Title: SCO7293 (AIM24 family protein), Streptomyces coelicolor

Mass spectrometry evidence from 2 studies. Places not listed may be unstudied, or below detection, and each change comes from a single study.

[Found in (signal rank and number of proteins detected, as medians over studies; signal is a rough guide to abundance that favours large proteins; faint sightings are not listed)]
- cultured cells  no. 840 of 2000 (2 studies, 590 to 1100)

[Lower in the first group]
- strain 8H1B vs wild type — Streptomyces coelicolor colonies grown on SFM agar — quantified only in Wild type (n=3)
- strain 9H1A vs wild type — Streptomyces coelicolor colonies grown on SFM agar — quantified only in Wild type (n=3)
- strain 9H1B vs wild type — Streptomyces coelicolor colonies grown on SFM agar — quantified only in Wild type (n=3)